## [Ribosomal protein bS18]-alanine N-acetyltransferase (rimI), Escherichia coli

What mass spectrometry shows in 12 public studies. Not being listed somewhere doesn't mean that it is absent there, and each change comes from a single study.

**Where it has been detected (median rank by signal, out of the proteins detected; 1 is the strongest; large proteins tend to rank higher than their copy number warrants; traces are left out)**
* cultured cells | no. 1100 of 2100 (9 studies, middle half 1000 to 1400)
* cultured cells (Escherichia coli with Escherichia virus T7) | no. 1500 of 2700 (1 study)

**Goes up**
* recA deletion vs wild type, both treated with ciprofloxacin, in Escherichia coli clinical isolate FI14 cultures in LB medium: 1.6x (n=6)

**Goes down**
* editing-deficient IleRS vs wild-type IleRS, both with clpB deletion and norvaline added, in Escherichia coli K-12 cells: 1.6x (n=4)
* hfq deletion vs wild type, in Escherichia coli K-12 MG1655 cells grown in Gutnick minimal medium and nitrogen-starved for 24 h: 1.6x (n=3)